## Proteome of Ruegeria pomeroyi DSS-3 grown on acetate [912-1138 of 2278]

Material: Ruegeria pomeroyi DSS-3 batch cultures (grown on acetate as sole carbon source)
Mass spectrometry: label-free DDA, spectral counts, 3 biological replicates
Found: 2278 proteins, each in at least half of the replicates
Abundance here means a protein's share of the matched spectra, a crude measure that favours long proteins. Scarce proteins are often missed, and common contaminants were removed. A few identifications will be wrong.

{"id": "SPO1656", "name": "Oligopeptide/dipeptide ABC transporter, ATP-binding protein", "abundance (%)": 0.028}
{"id": "SPO2070", "name": "DSBA-like thioredoxin family protein", "abundance (%)": 0.028}
{"id": "SPO3488", "name": "Peptidoglycan binding domain protein", "abundance (%)": 0.028}
{"id": "SPO3154", "name": "", "abundance (%)": 0.028}
{"id": "folD1", "name": "Bifunctional protein FolD 1/3", "abundance (%)": 0.028}
{"id": "SPOA0444", "name": "", "abundance (%)": 0.028}
{"id": "SPO1952", "name": "", "abundance (%)": 0.028}
{"id": "SPO1687", "name": "Enoyl-CoA hydratase domain-containing protein 3, mitochondrial", "abundance (%)": 0.028}
{"id": "SPO0585", "name": "2-oxoglutarate dehydrogenase E1 component", "abundance (%)": 0.028}
{"id": "SPO3623", "name": "TIGR02300 family protein", "abundance (%)": 0.028}
{"id": "SPO0826", "name": "Peptide synthase", "abundance (%)": 0.028}
{"id": "SPO2502", "name": "beta-N-acetylhexosaminidase", "abundance (%)": 0.028}
{"id": "SPO2907", "name": "", "abundance (%)": 0.028}
{"id": "rpmC", "name": "Large ribosomal subunit protein uL29", "abundance (%)": 0.028}
{"id": "aroC", "name": "Chorismate synthase", "abundance (%)": 0.027}
{"id": "SPO2567", "name": "DUF2852 domain-containing protein", "abundance (%)": 0.027}
{"id": "SPO1636", "name": "Zinc metalloprotease", "abundance (%)": 0.027}
{"id": "SPO2261", "name": "Major capsid protein, HK97 family", "abundance (%)": 0.027}
{"id": "SPO3104", "name": "MOSC domain protein", "abundance (%)": 0.027}
{"id": "SPO1348", "name": "Iron-sulfur cluster-binding protein", "abundance (%)": 0.027}
{"id": "SPO2095", "name": "MmgE/PrpD family protein", "abundance (%)": 0.027}
{"id": "SPO3602", "name": "SMc04008-like domain-containing protein", "abundance (%)": 0.027}
{"id": "SPO2655", "name": "", "abundance (%)": 0.027}
{"id": "SPO2960", "name": "Oxidoreductase, zinc-binding dehydrogenase family", "abundance (%)": 0.027}
{"id": "SPO2945", "name": "Rhodanese-like domain protein", "abundance (%)": 0.027}
{"id": "SPO0904", "name": "Leucine-responsive regulatory protein, putative", "abundance (%)": 0.027}
{"id": "SPO0050", "name": "ABC transporter, periplasmic substrate-binding protein", "abundance (%)": 0.027}
{"id": "SPO0531", "name": "MOSC domain protein", "abundance (%)": 0.027}
{"id": "SPO1255", "name": "Alkylhydroperoxidase AhpD family core domain protein", "abundance (%)": 0.027}
{"id": "fmt", "name": "Methionyl-tRNA formyltransferase", "abundance (%)": 0.027}
{"id": "SPOA0390", "name": "Phosphonate monoester hydrolase, putative", "abundance (%)": 0.027}
{"id": "SPO0732", "name": "", "abundance (%)": 0.027}
{"id": "SPO2019", "name": "ExoV domain protein", "abundance (%)": 0.027}
{"id": "SPO3868", "name": "PAS domain-containing protein", "abundance (%)": 0.027}
{"id": "SPO1234", "name": "ABC-three component systems C-terminal domain-containing protein", "abundance (%)": 0.027}
{"id": "mnmA", "name": "tRNA-specific 2-thiouridylase MnmA", "abundance (%)": 0.027}
{"id": "SPO0073", "name": "", "abundance (%)": 0.027}
{"id": "SPO0953", "name": "Glutathione S-transferase family protein", "abundance (%)": 0.026}
{"id": "SPO1925", "name": "DUF5655 domain-containing protein", "abundance (%)": 0.026}
{"id": "SPO0105", "name": "Monooxygenase family protein", "abundance (%)": 0.026}
{"id": "SPO0527", "name": "Oxidoreductase, short chain dehydrogenase/reductase family", "abundance (%)": 0.026}
{"id": "SPO2689", "name": "Iron ABC transporter, ATP-binding protein, putative", "abundance (%)": 0.026}
{"id": "SPO1378", "name": "GatB/YqeY domain protein", "abundance (%)": 0.026}
{"id": "SPO3705", "name": "Branched-chain amino acid ABC transporter, periplasmic branched-chain amino acid-binding protein", "abundance (%)": 0.026}
{"id": "SPO1507", "name": "DNA-binding response regulator, LuxR family", "abundance (%)": 0.026}
{"id": "rpsQ", "name": "Small ribosomal subunit protein uS17", "abundance (%)": 0.026}
{"id": "SPO2294", "name": "", "abundance (%)": 0.026}
{"id": "SPO0130", "name": "Cytochrome c family protein", "abundance (%)": 0.026}
{"id": "SPO1309", "name": "Co-chaperone DjlA N-terminal domain-containing protein", "abundance (%)": 0.026}
{"id": "SPO1962", "name": "Phosphotransferase family protein", "abundance (%)": 0.026}
{"id": "SPO2753", "name": "diguanylate cyclase", "abundance (%)": 0.026}
{"id": "SPO0562", "name": "S-adenosyl-L-methionine methyltransferase", "abundance (%)": 0.026}
{"id": "SPO1781", "name": "Amidase, hydantoinase/carbamoylase family", "abundance (%)": 0.026}
{"id": "SPOA0025", "name": "Fumarylacetoacetate hydrolase family protein", "abundance (%)": 0.026}
{"id": "SPO2799", "name": "", "abundance (%)": 0.026}
{"id": "SPO3870", "name": "Aminoglycoside phosphotransferase domain-containing protein", "abundance (%)": 0.026}
{"id": "ubiG", "name": "Ubiquinone biosynthesis O-methyltransferase", "abundance (%)": 0.026}
{"id": "SPO0699", "name": "", "abundance (%)": 0.025}
{"id": "SPO3727", "name": "VacJ lipoprotein, putative", "abundance (%)": 0.025}
{"id": "SPO0628a", "name": "Uncharacterized protein", "abundance (%)": 0.025}
{"id": "SPO0909", "name": "Pyrroline-5-carboxylate reductase", "abundance (%)": 0.025}
{"id": "SPO1046", "name": "Uncharacterized protein", "abundance (%)": 0.025}
{"id": "acuI", "name": "Acrylyl-CoA reductase AcuI", "abundance (%)": 0.025}
{"id": "SPO0240", "name": "", "abundance (%)": 0.025}
{"id": "SPO1597", "name": "", "abundance (%)": 0.025}
{"id": "SPO0289", "name": "Ser/Thr protein phosphatase family protein", "abundance (%)": 0.025}
{"id": "SPO0291", "name": "Molybdenum cofactor biosynthesis protein B", "abundance (%)": 0.025}
{"id": "SPO3775", "name": "Oligopeptide/dipeptide ABC transporter, permease protein", "abundance (%)": 0.025}
{"id": "pstB", "name": "Phosphate import ATP-binding protein PstB", "abundance (%)": 0.025}
{"id": "SPO0076", "name": "Lipoprotein, putative", "abundance (%)": 0.025}
{"id": "SPO2651", "name": "Glycosyl transferase, group 2 family protein", "abundance (%)": 0.025}
{"id": "SPO0683", "name": "Metallo-beta-lactamase family protein", "abundance (%)": 0.025}
{"id": "SPO0230", "name": "COQ9 C-terminal domain-containing protein", "abundance (%)": 0.025}
{"id": "SPO0437", "name": "Cold shock family protein", "abundance (%)": 0.025}
{"id": "SPO0955", "name": "Amidohydrolase domain protein", "abundance (%)": 0.025}
{"id": "SPO1117", "name": "Phosphatase, Ppx/GppA family", "abundance (%)": 0.025}
{"id": "SPO2809", "name": "Amidohydrolase family protein", "abundance (%)": 0.025}
{"id": "SPO2512", "name": "ATPase, AAA family", "abundance (%)": 0.025}
{"id": "SPO1665", "name": "", "abundance (%)": 0.025}
{"id": "SPO3371", "name": "Peptidase, M16 family", "abundance (%)": 0.025}
{"id": "SPO0521", "name": "Glutamate/glutamine/aspartate/asparagine ABC transporter, permease protein", "abundance (%)": 0.025}
{"id": "SPO3502", "name": "Rhamnosyl transferase", "abundance (%)": 0.025}
{"id": "prfA", "name": "Peptide chain release factor 1", "abundance (%)": 0.025}
{"id": "SPO3240", "name": "Transcriptional regulator, LysR family", "abundance (%)": 0.025}
{"id": "SPO2751", "name": "phosphoglycolate phosphatase", "abundance (%)": 0.025}
{"id": "SPOA0304", "name": "", "abundance (%)": 0.025}
{"id": "SPO3492", "name": "YtoQ family protein", "abundance (%)": 0.024}
{"id": "SPO2224", "name": "DUF924 domain-containing protein", "abundance (%)": 0.024}
{"id": "SPO1290", "name": "CENP-V/GFA domain-containing protein", "abundance (%)": 0.024}
{"id": "SPO1414", "name": "Hydrolase, alpha/beta fold family", "abundance (%)": 0.024}
{"id": "hisA1", "name": "1-(5-phosphoribosyl)-5-[(5-phosphoribosylamino)methylideneamino] imidazole-4-carboxamide isomerase 1", "abundance (%)": 0.024}
{"id": "SPO1033", "name": "GapR-like DNA-binding domain-containing protein", "abundance (%)": 0.024}
{"id": "SPO3027", "name": "Aminotransferase, classes I and II", "abundance (%)": 0.024}
{"id": "SPO2490", "name": "Lipoprotein, SmpA/OmlA family", "abundance (%)": 0.024}
{"id": "SPO2858", "name": "DUF427 domain-containing protein", "abundance (%)": 0.024}
{"id": "SPO2314", "name": "Periplasmic protein thiol:disulfide oxidoreductases, DsbE subfamily", "abundance (%)": 0.024}
{"id": "SPO0892", "name": "", "abundance (%)": 0.024}
{"id": "SPO3206", "name": "NYN domain-containing protein", "abundance (%)": 0.024}
{"id": "proB", "name": "Glutamate 5-kinase", "abundance (%)": 0.024}
{"id": "SPO1941", "name": "Transcriptional regulator, AraC family", "abundance (%)": 0.024}
{"id": "SPO1311", "name": "Renal dipeptidase family protein", "abundance (%)": 0.024}
{"id": "SPO3172", "name": "MotA/TolQ/ExbB proton channel family protein", "abundance (%)": 0.024}
{"id": "SPO3831", "name": "Maspardin", "abundance (%)": 0.024}
{"id": "SPO3701", "name": "", "abundance (%)": 0.024}
{"id": "tmk", "name": "Thymidylate kinase", "abundance (%)": 0.024}
{"id": "SPO1622", "name": "Cytochrome P450 family protein", "abundance (%)": 0.024}
{"id": "SPO3586", "name": "", "abundance (%)": 0.024}
{"id": "SPO2588", "name": "N-acetylmuramoyl-L-alanine amidase", "abundance (%)": 0.024}
{"id": "SPOA0291", "name": "Probable branched-chain-amino-acid aminotransferase", "abundance (%)": 0.024}
{"id": "SPO2910", "name": "Thioesterase family protein", "abundance (%)": 0.024}
{"id": "SPO0932", "name": "methylmalonyl-CoA epimerase", "abundance (%)": 0.024}
{"id": "SPO1265", "name": "DNA-binding protein, putative", "abundance (%)": 0.024}
{"id": "SPO2371", "name": "Universal stress protein family protein", "abundance (%)": 0.024}
{"id": "SPO2520", "name": "PUA domain-containing protein", "abundance (%)": 0.024}
{"id": "SPO0066", "name": "", "abundance (%)": 0.023}
{"id": "ruvB", "name": "Holliday junction branch migration complex subunit RuvB", "abundance (%)": 0.023}
{"id": "SPO0098", "name": "Peptide/opine/nickel uptake family ABC transporter, ATP-binding protein", "abundance (%)": 0.023}
{"id": "SPO0034", "name": "Nodulation protein NodH", "abundance (%)": 0.023}
{"id": "SPO2712", "name": "Peptide synthase", "abundance (%)": 0.023}
{"id": "SPO0335", "name": "TIGR02302 family protein", "abundance (%)": 0.023}
{"id": "SPO3866", "name": "", "abundance (%)": 0.023}
{"id": "SPO2543", "name": "Transcriptional regulator, GntR family", "abundance (%)": 0.023}
{"id": "SPOA0285", "name": "", "abundance (%)": 0.023}
{"id": "mnmG", "name": "tRNA uridine 5-carboxymethylaminomethyl modification enzyme MnmG", "abundance (%)": 0.023}
{"id": "SPO1135", "name": "3-dehydroquinate dehydratase", "abundance (%)": 0.023}
{"id": "SPO2652", "name": "Phosphoadenosine phosphosulfate reductase", "abundance (%)": 0.023}
{"id": "SPO3419", "name": "Ubiquinone biosynthesis hydroxylase, UbiH/UbiF/VisC/COQ6 family", "abundance (%)": 0.023}
{"id": "SPO2769", "name": "Uncharacterized protein", "abundance (%)": 0.023}
{"id": "SPO0451", "name": "", "abundance (%)": 0.023}
{"id": "SPO1970", "name": "Phosphoglycerate mutase family protein", "abundance (%)": 0.023}
{"id": "SPO0366", "name": "", "abundance (%)": 0.023}
{"id": "argC", "name": "N-acetyl-gamma-glutamyl-phosphate reductase", "abundance (%)": 0.023}
{"id": "SPO1285", "name": "Palmitoyl-protein thioesterase ABHD10, mitochondrial", "abundance (%)": 0.023}
{"id": "SPO0009", "name": "", "abundance (%)": 0.023}
{"id": "SPOA0261", "name": "Transcriptional regulator, GntR family", "abundance (%)": 0.023}
{"id": "lolD", "name": "Lipoprotein-releasing system ATP-binding protein LolD", "abundance (%)": 0.023}
{"id": "SPO3440", "name": "20-beta-hydroxysteroid dehydrogenase, putative", "abundance (%)": 0.023}
{"id": "SPO3434", "name": "DNA-directed DNA polymerase", "abundance (%)": 0.023}
{"id": "SPO0849", "name": "Non-ribosomal peptide synthase", "abundance (%)": 0.023}
{"id": "SPO2126", "name": "Phospholipase/carboxylesterase family protein", "abundance (%)": 0.023}
{"id": "SPO2344", "name": "Sarcosine oxidase, gamma subunit family", "abundance (%)": 0.023}
{"id": "SPO3503", "name": "Rhamnosyl transferase", "abundance (%)": 0.023}
{"id": "SPO2223", "name": "Uncharacterized protein", "abundance (%)": 0.023}
{"id": "SPO3067", "name": "Oxidoreductase, FAD-binding protein", "abundance (%)": 0.023}
{"id": "SPO3758", "name": "Acetyltransferase, GNAT family", "abundance (%)": 0.023}
{"id": "SPO3762", "name": "HAD-superfamily hydrolase, subfamily IA, variant 1", "abundance (%)": 0.023}
{"id": "SPO0555", "name": "Glycosyl transferase family 28 C-terminal domain-containing protein", "abundance (%)": 0.023}
{"id": "SPO3367", "name": "", "abundance (%)": 0.022}
{"id": "SPO2767", "name": "", "abundance (%)": 0.022}
{"id": "SPO1307", "name": "His/Glu/Gln/Arg/opine family ABC transporter, ATP-binding protein", "abundance (%)": 0.022}
{"id": "SPO0980", "name": "Transcriptional regulator, LysR family", "abundance (%)": 0.022}
{"id": "SPO0897", "name": "Phenazine biosynthesis protein, PhzF family", "abundance (%)": 0.022}
{"id": "SPO1150", "name": "RNA methyltransferase, TrmH family, group 3", "abundance (%)": 0.022}
{"id": "SPO3632", "name": "Uncharacterized protein", "abundance (%)": 0.022}
{"id": "rimO", "name": "Ribosomal protein uS12 methylthiotransferase RimO", "abundance (%)": 0.022}
{"id": "SPO0523", "name": "Phosphoglycerate mutase family protein", "abundance (%)": 0.022}
{"id": "SPO2810", "name": "Amidohydrolase family protein", "abundance (%)": 0.022}
{"id": "SPO2590", "name": "Peptidase, M48 family", "abundance (%)": 0.022}
{"id": "SPO2802", "name": "Bmp family protein", "abundance (%)": 0.022}
{"id": "SPO1495", "name": "ABC transporter, ATP-binding protein", "abundance (%)": 0.022}
{"id": "SPO0399", "name": "", "abundance (%)": 0.022}
{"id": "ispH", "name": "4-hydroxy-3-methylbut-2-enyl diphosphate reductase", "abundance (%)": 0.022}
{"id": "SPO3344", "name": "Cys/Met metabolism PLP-dependent enzyme family protein", "abundance (%)": 0.022}
{"id": "SPO0306", "name": "", "abundance (%)": 0.022}
{"id": "SPO3759", "name": "Molybdenum cofactor biosynthesis domain protein", "abundance (%)": 0.022}
{"id": "SPO0973", "name": "LAO/AO transport system ATPase", "abundance (%)": 0.022}
{"id": "SPO2152", "name": "", "abundance (%)": 0.022}
{"id": "SPO0742", "name": "", "abundance (%)": 0.022}
{"id": "SPO1021", "name": "Branched-chain amino acid ABC transporter, periplasmic substrate-binding protein", "abundance (%)": 0.022}
{"id": "SPO2633", "name": "Sulfite reductase", "abundance (%)": 0.022}
{"id": "cobT", "name": "Nicotinate-nucleotide--dimethylbenzimidazole phosphoribosyltransferase", "abundance (%)": 0.022}
{"id": "SPO2863", "name": "CobN", "abundance (%)": 0.022}
{"id": "SPO1906", "name": "Lipoprotein", "abundance (%)": 0.022}
{"id": "SPO2723a", "name": "Uncharacterized protein", "abundance (%)": 0.022}
{"id": "SPO2410", "name": "Dihydroxy-acid dehydratase, putative", "abundance (%)": 0.022}
{"id": "SPO3652", "name": "Uncharacterized protein", "abundance (%)": 0.022}
{"id": "SPO1213", "name": "Oligopeptide ABC transporter, ATP-binding protein", "abundance (%)": 0.022}
{"id": "SPOA0024", "name": "2-oxo-hepta-3-ene-1,7-dioic acid hydratase, putative", "abundance (%)": 0.022}
{"id": "SPO1027", "name": "Beta-lactamase hydrolase-like protein phosphatase-like domain-containing protein", "abundance (%)": 0.022}
{"id": "SPO0644", "name": "Uncharacterized protein", "abundance (%)": 0.022}
{"id": "SPO1412a", "name": "Uncharacterized protein", "abundance (%)": 0.021}
{"id": "SPO0062", "name": "YlxR domain-containing protein", "abundance (%)": 0.021}
{"id": "SPO3601", "name": "N-formylglutamate amidohydrolase family protein", "abundance (%)": 0.021}
{"id": "SPO3166", "name": "Uncharacterized protein", "abundance (%)": 0.021}
{"id": "SPO3512", "name": "Glycosyltransferase", "abundance (%)": 0.021}
{"id": "SPO2679", "name": "Oxidoreductase, short-chain dehydrogenase/reductase family", "abundance (%)": 0.021}
{"id": "dapB", "name": "4-hydroxy-tetrahydrodipicolinate reductase", "abundance (%)": 0.021}
{"id": "SPO1808", "name": "Uncharacterized protein", "abundance (%)": 0.021}
{"id": "SPO0867", "name": "Translocation and assembly module TamB C-terminal domain-containing protein", "abundance (%)": 0.021}
{"id": "SPO1315", "name": "", "abundance (%)": 0.021}
{"id": "SPO0727", "name": "Uncharacterized protein", "abundance (%)": 0.021}
{"id": "SPO0322", "name": "DUF465 domain-containing protein", "abundance (%)": 0.021}
{"id": "SPO2080", "name": "", "abundance (%)": 0.021}
{"id": "SPO0038", "name": "", "abundance (%)": 0.021}
{"id": "SPO1233", "name": "Helicase ATP-binding domain-containing protein", "abundance (%)": 0.021}
{"id": "SPO2496", "name": "Transcriptional regulator, MerR family", "abundance (%)": 0.021}
{"id": "SPO3857", "name": "EVE domain-containing protein", "abundance (%)": 0.021}
{"id": "SPO0758", "name": "Beta-ketoadipyl-CoA thiolase", "abundance (%)": 0.021}
{"id": "SPO1047", "name": "RNA-directed DNA polymerase", "abundance (%)": 0.021}
{"id": "SPO2320", "name": "", "abundance (%)": 0.021}
{"id": "SPO3570", "name": "Nucleoid-associated protein SPO3570", "abundance (%)": 0.021}
{"id": "SPO0360a", "name": "Lipoprotein", "abundance (%)": 0.021}
{"id": "SPO2842", "name": "Oxidoreductase, short chain dehydrogenase/reductase family", "abundance (%)": 0.021}
{"id": "SPO3176", "name": "prephenate dehydrogenase", "abundance (%)": 0.021}
{"id": "SPO3376", "name": "Ribosomal RNA small subunit methyltransferase B, putative", "abundance (%)": 0.021}
{"id": "SPO1835", "name": "Sugar ABC transporter, ATP-binding protein", "abundance (%)": 0.021}
{"id": "pyrF", "name": "Orotidine 5'-phosphate decarboxylase", "abundance (%)": 0.021}
{"id": "SPO0110", "name": "ABC transporter, ATP binding/permease protein", "abundance (%)": 0.021}
{"id": "gmk", "name": "Guanylate kinase", "abundance (%)": 0.021}
{"id": "SPO0516", "name": "", "abundance (%)": 0.021}
{"id": "SPO2310", "name": "Lipid A biosynthesis lauroyl acyltransferase, putative", "abundance (%)": 0.021}
{"id": "SPO1289", "name": "Hydrolase, alpha/beta fold family", "abundance (%)": 0.021}
{"id": "obg", "name": "GTPase Obg", "abundance (%)": 0.021}
{"id": "rlmN", "name": "Dual-specificity RNA methyltransferase RlmN", "abundance (%)": 0.021}
{"id": "psd", "name": "Phosphatidylserine decarboxylase proenzyme", "abundance (%)": 0.021}
{"id": "SPO3324", "name": "Uncharacterized protein", "abundance (%)": 0.021}
{"id": "SPO2059", "name": "Glutathione S-transferase family protein", "abundance (%)": 0.021}
{"id": "SPO2768", "name": "4-carboxymuconolactone decarboxylase, putative", "abundance (%)": 0.02}
{"id": "SPO2717", "name": "SapC protein, putative", "abundance (%)": 0.02}
{"id": "SPO1174", "name": "DNA 3'-5' helicase", "abundance (%)": 0.02}
{"id": "SPO1090", "name": "DNA-binding protein, putative", "abundance (%)": 0.02}
{"id": "SPO2186", "name": "TRAP transporter, 4TM/12TM fusion protein", "abundance (%)": 0.02}
{"id": "SPO0827", "name": "Amino acid synthesis family protein", "abundance (%)": 0.02}
{"id": "SPO1420", "name": "Transcriptional regulator, CarD family", "abundance (%)": 0.02}
{"id": "SPO3000", "name": "Type I phosphodiesterase/nucleotide pyrophosphatase family protein", "abundance (%)": 0.02}
{"id": "SPO1462", "name": "OmpA family protein", "abundance (%)": 0.02}
{"id": "SPO2069", "name": "Benzoate-coenzyme A ligase, putative", "abundance (%)": 0.02}